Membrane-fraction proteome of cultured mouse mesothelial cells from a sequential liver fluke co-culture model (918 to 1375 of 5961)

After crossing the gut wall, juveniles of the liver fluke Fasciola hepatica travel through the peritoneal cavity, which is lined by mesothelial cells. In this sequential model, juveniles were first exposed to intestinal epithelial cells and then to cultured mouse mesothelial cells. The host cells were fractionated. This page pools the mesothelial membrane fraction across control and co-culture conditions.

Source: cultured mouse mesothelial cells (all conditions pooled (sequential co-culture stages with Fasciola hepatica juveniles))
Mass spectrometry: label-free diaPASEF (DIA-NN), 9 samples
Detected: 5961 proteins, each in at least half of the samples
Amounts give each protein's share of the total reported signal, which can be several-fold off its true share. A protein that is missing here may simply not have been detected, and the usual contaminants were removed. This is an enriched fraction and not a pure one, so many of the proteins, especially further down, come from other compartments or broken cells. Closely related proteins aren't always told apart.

Acsf2: 0.023%; Sema4c: 0.023%; Sepsecs: 0.023%; Set: 0.022%; Gatd3: 0.022%; Myh9: 0.022%; Anxa1: 0.022%; Hsd17b4: 0.022%; Mrpl14: 0.022%; Ndufv2: 0.022%; Psmc1: 0.022%; Arf5: 0.022%; Crtap: 0.022%; Cebpz: 0.022%; Ddx27: 0.022%; Nol10: 0.022%; Arpc1b: 0.022%; Dazap1: 0.022%; Adam17: 0.022%; Ndufs7: 0.022%; Mrpl43: 0.022%; Skp1: 0.022%; Copz1: 0.022%; Mrps22: 0.022%.
Aldh7a1: 0.022%; Cox5b: 0.022%; Rab4a: 0.022%; Sart1: 0.022%; Man2a1: 0.022%; Cyc1: 0.022%; Psmb1: 0.022%; Mcm5: 0.022%; Mrpl53: 0.022%; Fxr1: 0.022%; Snrpa: 0.022%; Septin9: 0.022%; Csnk2b: 0.022%; Mbd3: 0.022%; Gaa: 0.022%; Exosc5: 0.022%; Slc4a7: 0.021%; Lpcat3: 0.021%; Chchd4: 0.021%; Tagln3/Tagln2: 0.021%; Cdc5l: 0.021%; Rbm25: 0.021%; Tmx4: 0.021%; Mipep: 0.021%.
Ebna1bp2: 0.021%; Mpc2: 0.021%; Cisd3: 0.021%; Rpf2: 0.021%; Atic: 0.021%; Phgdh: 0.021%; Ldhb: 0.021%; Rps15: 0.021%; Yme1l1: 0.021%; Aplp2: 0.021%; Glb1: 0.021%; Tapbp: 0.021%; Stt3b: 0.021%; St13: 0.021%; Eif3e: 0.021%; Kpna3: 0.021%; Tgoln1: 0.021%; Acsl6: 0.021%; Yipf5: 0.021%; Nsa2: 0.021%; Rps27l: 0.021%; Sec13: 0.021%; Ctnnbl1: 0.021%; Senp1: 0.021%.
Sypl1: 0.021%; Mrps17: 0.021%; Xrn2: 0.021%; Csnk2a1: 0.021%; Mrpl23: 0.021%; Copb1: 0.021%; Lsm6: 0.021%; Mmut: 0.021%; Clu: 0.021%; Rras: 0.021%; G3bp2: 0.021%; Clpx: 0.021%; Cd36: 0.021%; Srsf10: 0.021%; Tpp1: 0.021%; Nme2: 0.021%; Capza2: 0.021%; Mrpl41: 0.021%; Uqcrb: 0.021%; Sod1: 0.02%; Isca1: 0.02%; Timm9: 0.02%; Spryd7: 0.02%; Rrp12: 0.02%.
Tmed1: 0.02%; Wars1: 0.02%; Lars2: 0.02%; Wdr43: 0.02%; Pabpc4: 0.02%; Mrpl47: 0.02%; Ndufa6: 0.02%; Eif2s3x/Eif2s3y: 0.02%; Hk2: 0.02%; Slc25a20: 0.02%; Abce1: 0.02%; Emc1: 0.02%; Bnip1: 0.02%; Rdx: 0.02%; Acox1: 0.02%; Sntb2: 0.02%; Cbx1: 0.02%; Ubl5: 0.02%; Pum3: 0.02%; Map1lc3a/Map1lc3b: 0.02%; Dync1li1: 0.02%; Cfap45: 0.02%; Atp6v1e1: 0.02%; Gars1: 0.02%.
Dync1h1: 0.02%; Snrpc: 0.02%; Rab23: 0.02%; Akr1b10: 0.02%; Dhcr7: 0.02%; Cisd2: 0.02%; S100a6: 0.02%; Api5: 0.02%; Prmt1: 0.02%; Cse1l: 0.02%; Mrps23: 0.02%; Nmt1: 0.02%; Chp1: 0.02%; Prpf40a: 0.02%; Itga3: 0.02%; Plpbp: 0.02%; Gnb4: 0.02%; Idh2: 0.02%; Tpm3: 0.02%; Snrpb2: 0.02%; Nufip2: 0.02%; Actn4: 0.02%; Naa50: 0.02%; Pros1: 0.02%.
Nudc: 0.02%; Cox5a: 0.02%; Mrpl4: 0.02%; Ddx46: 0.02%; Ktn1: 0.02%; Hprt1: 0.02%; Cacna2d1: 0.02%; Cbr3: 0.02%; Eif3c: 0.02%; Ufl1: 0.02%; Tor3a: 0.019%; Mrps25: 0.019%; Utrn: 0.019%; Atp6ap1: 0.019%; Hexb: 0.019%; Mrpl18: 0.019%; Cspg4: 0.019%; Echs1: 0.019%; Hsd17b8: 0.019%; Nup37: 0.019%; Pigs: 0.019%; Psmb2: 0.019%; Diablo: 0.019%; Ddx18: 0.019%.
Nherf1: 0.019%; Cul1: 0.019%; Rab9a: 0.019%; Ahctf1: 0.019%; Atp6ap2: 0.019%; Cnpy4: 0.019%; Arl6ip1: 0.019%; Taldo1: 0.019%; Uba1: 0.019%; Ddx19a: 0.019%; Rtn4: 0.019%; Dnajc3: 0.019%; Itgb5: 0.019%; Ndufb3: 0.019%; Clic1: 0.019%; Tmlhe: 0.019%; Pdlim5: 0.019%; Tap2: 0.019%; Ipo5: 0.019%; Cpsf3: 0.019%; Dbt: 0.019%; Mrpl46: 0.019%; Cbx3: 0.019%; Mrpl22: 0.019%.
Tor1b: 0.019%; Slc25a10: 0.019%; Emc8: 0.019%; Ces2g: 0.019%; Lss: 0.019%; Trappc12: 0.019%; Emd: 0.019%; Nptn: 0.019%; Acot8: 0.019%; Nup214: 0.019%; Fasn: 0.019%; Mrpl9: 0.019%; Ces1: 0.019%; Qars1: 0.019%; Psma6: 0.019%; Ppih: 0.019%; Pdcd10: 0.019%; Mrpl2: 0.018%; Tmpo: 0.018%; Gmps: 0.018%; Stx6: 0.018%; Pfdn2: 0.018%; Psmd7: 0.018%; Tyms: 0.018%.
Mrpl13: 0.018%; Folr1: 0.018%; Sacm1l: 0.018%; Hgs: 0.018%; Plod2: 0.018%; Psmc2: 0.018%; Phf5a: 0.018%; Nipsnap3b: 0.018%; Mapk1: 0.018%; Coa7: 0.018%; Nadk2: 0.018%; Prps1: 0.018%; Prkar1a: 0.018%; Nip7: 0.018%; Eif3l: 0.018%; Pelp1: 0.018%; Akr1e2: 0.018%; Nceh1: 0.018%; Ufm1: 0.018%; Strn: 0.018%; Eif3b: 0.018%; Rab5a: 0.018%; Fuca1: 0.018%; Rpl38: 0.018%.
Pogz: 0.018%; Abhd10: 0.018%; Rrs1: 0.018%; Chchd3: 0.018%; Elob: 0.018%; Atad1: 0.018%; Mrps5: 0.018%; Paox: 0.018%; Tra2a: 0.018%; Parn: 0.018%; Mia3: 0.018%; Esd: 0.018%; Mars2: 0.018%; Ptrh2: 0.018%; Tuba3a/Tuba1a/Tuba1c: 0.018%; Krr1: 0.018%; Mrpl33: 0.018%; Adpgk: 0.018%; Timm23: 0.018%; Mccc1: 0.018%; Picalm: 0.018%; Map4: 0.018%; Sdhaf2: 0.017%; Iscu: 0.017%.
Mrpl44: 0.017%; Ndufaf3: 0.017%; Fkbp8: 0.017%; Pakap: 0.017%; Ppp2cb/Ppp2ca: 0.017%; Slc6a6: 0.017%; Atad2: 0.017%; FAM120A: 0.017%; Kyat3: 0.017%; Heatr1: 0.017%; Stk24: 0.017%; Lrp1: 0.017%; Fkbp4: 0.017%; Pycr2: 0.017%; Lsm3: 0.017%; Npm3: 0.017%; Myh10: 0.017%; Itga5: 0.017%; Vps26b: 0.017%; Pex14: 0.017%; Ghitm: 0.017%; Ide: 0.017%; Bckdhb: 0.017%; Idi1: 0.017%.
Wdr12: 0.017%; Zfr: 0.017%; Mrpl35: 0.017%; Sqor: 0.017%; Wdr1: 0.017%; Bpnt2: 0.017%; Abcf2: 0.017%; Psmd12: 0.017%; Soat1: 0.017%; Glipr2: 0.017%; Wdr18: 0.017%; Gja1: 0.017%; Csrp1: 0.017%; Cndp2: 0.017%; Rae1: 0.017%; Abcb4: 0.017%; Ywhab: 0.017%; Csnk2a2: 0.017%; Mrps9: 0.017%; Fam162a: 0.017%; Ergic2: 0.017%; Atp6v1b2: 0.017%; Galnt7: 0.017%; Yars2: 0.017%.
Por: 0.017%; Rala: 0.017%; Polr1c: 0.017%; Ppa1: 0.017%; Prpf31: 0.017%; Mtrex: 0.017%; Cdk1: 0.017%; Mpc1: 0.017%; Ppil1: 0.017%; Cpsf1: 0.017%; Ube2m: 0.017%; Grsf1: 0.017%; Tfr2: 0.017%; Nom1: 0.017%; Snap23: 0.017%; Snrpf: 0.017%; Utp20: 0.017%; Slc7a1: 0.017%; Naa15: 0.017%; Dnajc13: 0.017%; Gadd45gip1: 0.016%; Mccc2: 0.016%; Las1l: 0.016%; Strap: 0.016%.
Hsd17b7: 0.016%; Gla: 0.016%; Mob2: 0.016%; Nipsnap2: 0.016%; Pals2: 0.016%; Acsl4: 0.016%; Hmox1: 0.016%; Atp2a3: 0.016%; Psma1: 0.016%; Lsm8: 0.016%; Fundc2: 0.016%; Eif2s1: 0.016%; Trnt1: 0.016%; Cnn2: 0.016%; Ociad1: 0.016%; Acp2: 0.016%; Scfd1: 0.016%; Erlin2: 0.016%; Ndufb4: 0.016%; Pdlim7: 0.016%; Ndufa9: 0.016%; Tars2: 0.016%; Eml2: 0.016%; Cbr1: 0.016%.
Hexa: 0.016%; Mtap: 0.016%; Aqr: 0.016%; Fbxl20: 0.016%; Arcn1: 0.016%; Dab2: 0.016%; Ecsit: 0.016%; Eif3j1/Eif3j2: 0.016%; Qdpr: 0.016%; Nup50: 0.016%; Sec23b: 0.016%; Ano6: 0.016%; Abcc4: 0.016%; Ier3ip1: 0.016%; Memo1: 0.016%; Ugdh: 0.016%; Pak1ip1: 0.016%; Mrpl19: 0.016%; Pcmt1: 0.016%; Etf1: 0.016%; Cstf2: 0.016%; Ndufaf1: 0.016%; Rrbp1: 0.016%; Rbm17: 0.016%.
Ndufs3: 0.016%; Nedd4: 0.016%; Ahcyl1: 0.016%; Cnot1: 0.016%; Eif3d: 0.016%; Ndufb6: 0.015%; Ipo7: 0.015%; Srpra: 0.015%; Sptlc2: 0.015%; Mrpl45: 0.015%; Tmtc3: 0.015%; Endod1: 0.015%; Ube2l3: 0.015%; Prkcd: 0.015%; Pus1: 0.015%; Lrrc47: 0.015%; Rap2b: 0.015%; Sin3a: 0.015%; Dstn: 0.015%; Pde12: 0.015%; Thoc3: 0.015%; Hspa4: 0.015%; Bop1: 0.015%; Htra2: 0.015%.
Bak1: 0.015%; Anxa6: 0.015%; Septin11: 0.015%; Cdk5rap3: 0.015%; Ppp1cb: 0.015%; Ppt1: 0.015%; Sema3b: 0.015%; Sec24c: 0.015%; Epha2: 0.015%; Gnaq: 0.015%; Echdc1: 0.015%; Hcfc1: 0.015%; Ftsj3: 0.015%; Man2b2: 0.015%; Ptgr3: 0.015%; Tbl2: 0.015%; Ywhaq: 0.015%; Mob4: 0.015%; Ikbip: 0.015%; Hspa13: 0.015%; Sel1l: 0.015%; Mrpl58: 0.015%; Scamp2: 0.015%; Eif4g2: 0.015%.
Dlg1: 0.015%; Dnm1l: 0.015%; Psmd8: 0.015%; Skic8: 0.015%; Acot7: 0.015%; Snw1: 0.015%; Sgpl1: 0.015%; Thoc6: 0.015%; Snx4: 0.015%; Ndufs8: 0.015%; Dut: 0.015%; Rrp9: 0.015%; Vps26a: 0.015%; Huwe1: 0.015%; Emc7: 0.015%; Farsa: 0.015%; Gtpbp10: 0.015%; Npepps: 0.015%; Sf3b6: 0.015%; Rab4b: 0.015%; Atp2b1: 0.015%; Metap1d: 0.015%; Sh3gl1: 0.015%; Kif5b: 0.015%.
Poglut3: 0.015%; Hspbp1: 0.015%.